**Rmet_1575 – Putative transporter fused subunits of ABC superfamily: ATP-binding components, Cupriavidus metallidurans [Q1LN18]**

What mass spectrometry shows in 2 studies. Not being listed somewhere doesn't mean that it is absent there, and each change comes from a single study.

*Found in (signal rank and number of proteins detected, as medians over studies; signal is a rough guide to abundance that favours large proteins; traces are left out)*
- cultured cells — no. 840 of 1900 (2 studies, 700 to 970)

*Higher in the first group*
- copper ions (2 days) vs untreated [Cupriavidus metallidurans CH34 cells in mineral water]: 4.2× (n=3)
- copper ions (3 days) vs untreated [Cupriavidus metallidurans CH34 cells in mineral water]: 10× (n=3)
- copper ions (4 days) vs untreated [Cupriavidus metallidurans CH34 cells in mineral water]: 8.3× (n=3)